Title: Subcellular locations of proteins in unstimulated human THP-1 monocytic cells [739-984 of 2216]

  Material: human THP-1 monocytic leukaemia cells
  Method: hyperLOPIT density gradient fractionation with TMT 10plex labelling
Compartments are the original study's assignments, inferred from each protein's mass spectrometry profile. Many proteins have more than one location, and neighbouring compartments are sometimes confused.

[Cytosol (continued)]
Serine--tRNA ligase, cytoplasmic (SARS1); SEC23-interacting protein (SEC23IP); Leukocyte elastase inhibitor (SERPINB1); Serpin B8 (SERPINB8); Actin-histidine N-methyltransferase (SETD3); Adapter SH3BGRL (SH3BGRL); SH3 domain-binding glutamic acid-rich-like protein 3 (SH3BGRL3); S-phase kinase-associated protein 1 (SKP1); STE20-like serine/threonine-protein kinase (SLK); Small acidic protein (SMAP); Sorting nexin-1 (SNX1): annotated in UniProt as endosome membrane and Golgi.
Sorting nexin-3 (SNX3); Sorting nexin-5 (SNX5); Sorting nexin-6 (SNX6); Superoxide dismutase [Cu-Zn] (SOD1); C-Jun-amino-terminal kinase-interacting protein 4 (SPAG9); Sepiapterin reductase (SPR); Spermidine synthase (SRM); Lupus La protein (SSB): annotated in UniProt as nucleus; Protein phosphatase Slingshot homolog 3 (SSH3); Hsc70-interacting protein (ST13); Signal transducer and activator of transcription 3 (STAT3).
Signal transducer and activator of transcription 6 (STAT6); Stress-induced-phosphoprotein 1 (STIP1); Serine/threonine-protein kinase 26 (STK26); Serine/threonine-protein kinase 4 (STK4); Stathmin (STMN1); Serine-threonine kinase receptor-associated protein (STRAP); Syntaxin-binding protein 2 (STXBP2); Protein SGT1 homolog (SUGT1); Sulfotransferase 1A1 (SULT1A1); Transgelin-2 (TAGLN2); Transaldolase (TALDO1).
TAR DNA-binding protein 43 (TARDBP); Threonine--tRNA ligase 1, cytoplasmic (TARS1); TBC1 domain family member 15 (TBC1D15); Tubulin-specific chaperone A (TBCA); T-complex protein 1 subunit alpha (TCP1); Testin (TES); Protein TFG (TFG): annotated in UniProt as endoplasmic reticulum; Thimet oligopeptidase (THOP1); Triokinase/FMN cyclase (TKFC); Talin-1 (TLN1); Tropomodulin-3 (TMOD3).
Transportin-1 (TNPO1); Toll-interacting protein (TOLLIP); Tumor protein D54 (TPD52L2); Triosephosphate isomerase (TPI1); Tropomyosin alpha-3 chain (TPM3); Tropomyosin alpha-4 chain (TPM4); Nucleoprotein TPR (TPR); Translationally-controlled tumor protein (TPT1); TRAF-type zinc finger domain-containing protein 1 (TRAFD1); E3 ubiquitin-protein ligase TRIM21 (TRIM21); Cdc42-interacting protein 4 (TRIP10).
tRNA (guanine(26)-N(2))-dimethyltransferase (TRMT1); Multifunctional methyltransferase subunit TRM112-like protein (TRMT112); TSC22 domain family protein 4 (TSC22D4); Tumor susceptibility gene 101 protein (TSG101); Tetratricopeptide repeat protein 1 (TTC1); Tubulin--tyrosine ligase-like protein 12 (TTLL12); Tubulin beta chain (TUBB); Tubulin beta-4B chain (TUBB4B); Thioredoxin (TXN); Thioredoxin-like protein 1 (TXNL1); Thioredoxin reductase 1, cytoplasmic (TXNRD1).
Thymidine phosphorylase (TYMP); UDP-N-acetylhexosamine pyrophosphorylase-like protein 1 (UAP1L1); SUMO-activating enzyme subunit 2 (UBA2); Ubiquitin-like modifier-activating enzyme 7 (UBA7); Ubiquitin-conjugating enzyme E2 L3 (UBE2L3); NEDD8-conjugating enzyme Ubc12 (UBE2M); Ubiquitin-conjugating enzyme E2 N (UBE2N); (E3-independent) E2 ubiquitin-conjugating enzyme (UBE2O); Ubiquitin conjugation factor E4 A (UBE4A); E3 ubiquitin-protein ligase UBR4 (UBR4); UBX domain-containing protein 1 (UBXN1).
Uridine-cytidine kinase 2 (UCK2); UDP-glucose 6-dehydrogenase (UGDH); UTP--glucose-1-phosphate uridylyltransferase (UGP2); Protein unc-45 homolog A (UNC45A); General vesicular transport factor p115 (USO1); Ubiquitin carboxyl-terminal hydrolase 24 (USP24); Ubiquitin carboxyl-terminal hydrolase 4 (USP4); Ubiquitin carboxyl-terminal hydrolase 5 (USP5); Ubiquitin carboxyl-terminal hydrolase 7 (USP7); Ubiquitin carboxyl-terminal hydrolase 9X (USP9X); Valine--tRNA ligase (VARS1).
Proto-oncogene vav (VAV1); Prefoldin subunit 3 (VBP1); Vinculin (VCL); Vacuolar protein-sorting-associated protein 25 (VPS25); Vacuolar protein sorting-associated protein 26A (VPS26A); Vacuolar protein sorting-associated protein 29 (VPS29); Vacuolar protein sorting-associated protein 35 (VPS35); Vacuolar protein-sorting-associated protein 36 (VPS36); Vacuolar protein sorting-associated protein 4B (VPS4B): annotated in UniProt as late endosome membrane; Vacuolar protein sorting-associated protein VTA1 homolog (VTA1); Tryptophan--tRNA ligase, cytoplasmic (WARS1).
WD repeat-containing protein 1 (WDR1); Methylosome protein WDR77 (WDR77); Serine/threonine-protein kinase WNK1 (WNK1); Xaa-Pro aminopeptidase 1 (XPNPEP1); Exportin-1 (XPO1); Exportin-5 (XPO5); Tyrosine--tRNA ligase, cytoplasmic (YARS1); 14-3-3 protein beta/alpha (YWHAB); 14-3-3 protein epsilon (YWHAE); 14-3-3 protein gamma (YWHAG); 14-3-3 protein eta (YWHAH).
14-3-3 protein theta (YWHAQ); 14-3-3 protein zeta/delta (YWHAZ).

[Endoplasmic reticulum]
Protein ABHD15 (ABHD15): annotated in UniProt as secreted; Phosphatidylserine lipase ABHD16A (ABHD16A); Fatty acid CoA ligase Acsl3 (ACSL3); Long-chain-fatty-acid--CoA ligase 5 (ACSL5); ADP-dependent glucokinase (ADPGK): annotated in UniProt as secreted; 1-acyl-sn-glycerol-3-phosphate acyltransferase alpha (AGPAT1); 1-acyl-sn-glycerol-3-phosphate acyltransferase beta (AGPAT2); 1-acyl-sn-glycerol-3-phosphate acyltransferase gamma (AGPAT3); Chitobiosyldiphosphodolichol beta-mannosyltransferase (ALG1).
Alpha-1,3/1,6-mannosyltransferase ALG2 (ALG2); Dolichyl-phosphate beta-glucosyltransferase (ALG5); Alpha-1,2-mannosyltransferase ALG9 (ALG9); E3 ubiquitin-protein ligase AMFR (AMFR); Ankyrin repeat and LEM domain-containing protein 2 (ANKLE2); Ankyrin repeat domain-containing protein 46 (ANKRD46); Adipocyte plasma membrane-associated protein (APMAP); PRA1 family protein 3 (ARL6IP5); Aspartyl/asparaginyl beta-hydroxylase (ASPH).
Cyclic AMP-dependent transcription factor ATF-6 alpha (ATF6); Cyclic AMP-dependent transcription factor ATF-6 beta (ATF6B); Atlastin-2 (ATL2); Atlastin-3 (ATL3); Endoplasmic reticulum transmembrane helix translocase (ATP13A1); Sarcoplasmic/endoplasmic reticulum calcium ATPase 2 (ATP2A2); Sarcoplasmic/endoplasmic reticulum calcium ATPase 3 (ATP2A3); Renin receptor (ATP6AP2); Lipid droplet-regulating VLDL assembly factor AUP1 (AUP1).
B-cell receptor-associated protein 31 (BCAP31); Apoptosis regulator Bcl-2 (BCL2); Bridge-like lipid transfer protein family member 2 (BLTP2); Bone morphogenetic protein 8B (BMP8B): annotated in UniProt as secreted; Vesicle transport protein SEC20 (BNIP1); UPF0449 protein C19orf25 (C19orf25); Protein C1orf43 (C1orf43); Phospholipid transfer protein C2CD2L (C2CD2L); Bombesin receptor-activated protein C6orf89 (C6orf89): annotated in UniProt as Golgi and midbody.
Calreticulin (CALR); Guided entry of tail-anchored proteins factor CAMLG (CAMLG); Calnexin (CANX); PAT complex subunit CCDC47 (CCDC47); CDP-diacylglycerol--inositol 3-phosphatidyltransferase (CDIPT); CDK5 regulatory subunit-associated protein 3 (CDK5RAP3); Choline/ethanolaminephosphotransferase 1 (CEPT1); Ceramide synthase 2 (CERS2); Liver carboxylesterase 1 (CES1).
Cocaine esterase (CES2); Carboxylesterase 3 (CES3); Cell growth regulator with EF hand domain protein 1 (CGREF1): annotated in UniProt as secreted; Chitinase-3-like protein 1 (CHI3L1); Chitinase domain-containing protein 1 (CHID1): annotated in UniProt as secreted and lysosome; Calcineurin B homologous protein 1 (CHP1); CDGSH iron-sulfur domain-containing protein 2 (CISD2); Cytoskeleton-associated protein 4 (CKAP4); Putative lipid scramblase CLPTM1 (CLPTM1).
Lipid scramblase CLPTM1L (CLPTM1L); Protein canopy homolog 2 (CNPY2); Protein canopy homolog 3 (CNPY3); Consortin (CNST): annotated in UniProt as cell membrane and Golgi; Collagen alpha-1(XXIII) chain (COL23A1): annotated in UniProt as cell membrane; Collagen alpha-1(VI) chain (COL6A1): annotated in UniProt as secreted and extracellular space; Procollagen galactosyltransferase 1 (COLGALT1); Catechol O-methyltransferase (COMT): annotated in UniProt as cytoplasm and cell membrane; Protein disulfide isomerase CRELD1 (CRELD1).
Protein disulfide isomerase CRELD2 (CRELD2); Cartilage-associated protein (CRTAP): annotated in UniProt as secreted and extracellular space; Cytochrome b5 (CYB5A); Cytochrome b5 type B (CYB5B): annotated in UniProt as mitochondrion; NADH-cytochrome b5 reductase 3 (CYB5R3); Cytochrome P450 2S1 (CYP2S1); Lanosterol 14-alpha demethylase (CYP51A1); Dolichyl-diphosphooligosaccharide--protein glycosyltransferase subunit DAD1 (DAD1); Dolichyl-diphosphooligosaccharide--protein glycosyltransferase 48 kDa subunit (DDOST).
DDRGK domain-containing protein 1 (DDRGK1); Sphingolipid delta(4)-desaturase DES1 (DEGS1); Derlin-1 (DERL1); Diacylglycerol kinase epsilon (DGKE); 7-dehydrocholesterol reductase (DHCR7); Dehydrogenase/reductase SDR family member 7 (DHRS7); Dehydrogenase/reductase SDR family member 7B (DHRS7B); Dehydrogenase/reductase SDR family member 9 (DHRS9); DnaJ homolog subfamily B member 11 (DNAJB11).
DnaJ homolog subfamily B member 12 (DNAJB12); DnaJ homolog subfamily C member 1 (DNAJC1); DnaJ homolog subfamily C member 10 (DNAJC10); DnaJ homolog subfamily C member 14 (DNAJC14); DnaJ homolog subfamily C member 16 (DNAJC16); DnaJ homolog subfamily C member 3 (DNAJC3); UDP-N-acetylglucosamine--dolichyl-phosphate N-acetylglucosaminephosphotransferase (DPAGT1); Dolichol-phosphate mannosyltransferase subunit 1 (DPM1); Extracellular matrix protein 1 (ECM1): annotated in UniProt as secreted and extracellular space.
ER degradation-enhancing alpha-mannosidase-like protein 1 (EDEM1); ER degradation-enhancing alpha-mannosidase-like protein 3 (EDEM3); Epidermal growth factor-like protein 7 (EGFL7): annotated in UniProt as secreted and extracellular space; Etoposide-induced protein 2.4 homolog (EI24); Eukaryotic translation initiation factor 2-alpha kinase 3 (EIF2AK3); ER membrane protein complex subunit 1 (EMC1); ER membrane protein complex subunit 10 (EMC10); ER membrane protein complex subunit 2 (EMC2); ER membrane protein complex subunit 3 (EMC3).
Endoplasmic reticulum membrane protein complex subunit 7 (EMC7); ER membrane protein complex subunit 8 (EMC8); EMILIN-2 (EMILIN2): annotated in UniProt as secreted and extracellular space; Endonuclease domain-containing 1 protein (ENDOD1): annotated in UniProt as secreted; EGF domain-specific O-linked N-acetylglucosamine transferase (EOGT); Epoxide hydrolase 1 (EPHX1); Endoplasmic reticulum aminopeptidase 1 (ERAP1); Endoplasmic reticulum-Golgi intermediate compartment protein 2 (ERGIC2); Endoplasmic reticulum lectin 1 (ERLEC1).
Erlin-1 (ERLIN1); Erlin-2 (ERLIN2); Endoplasmic reticulum metallopeptidase 1 (ERMP1); ERO1-like protein alpha (ERO1A); Endoplasmic reticulum resident protein 29 (ERP29); Endoplasmic reticulum resident protein 44 (ERP44); Acyl-CoA (8-3)-desaturase (FADS1); Acyl-CoA 6-desaturase (FADS2); Protein FAM8A1 (FAM8A1).
Fibrillin-2 (FBN2): annotated in UniProt as secreted and extracellular space; Squalene synthase (FDFT1); Peptidyl-prolyl cis-trans isomerase FKBP2 (FKBP2); Peptidyl-prolyl cis-trans isomerase FKBP7 (FKBP7); Fibronectin type-III domain-containing protein 3A (FNDC3A): annotated in UniProt as Golgi; Fibronectin type III domain-containing protein 3B (FNDC3B); Growth arrest-specific protein 6 (GAS6): annotated in UniProt as secreted; Vitamin K-dependent gamma-carboxylase (GGCX); GH3 domain-containing protein (GHDC).
GTPase IMAP family member 1 (GIMAP1); GPI-anchor transamidase component GPAA1 (GPAA1); Glycerol-3-phosphate acyltransferase 4 (GPAT4); Protein Aster-A (GRAMD1A); GRAM domain-containing protein 4 (GRAMD4); GDH/6PGL endoplasmic bifunctional protein (H6PD); Very-long-chain (3R)-3-hydroxyacyl-CoA dehydratase 2 (HACD2); Very-long-chain (3R)-3-hydroxyacyl-CoA dehydratase 3 (HACD3).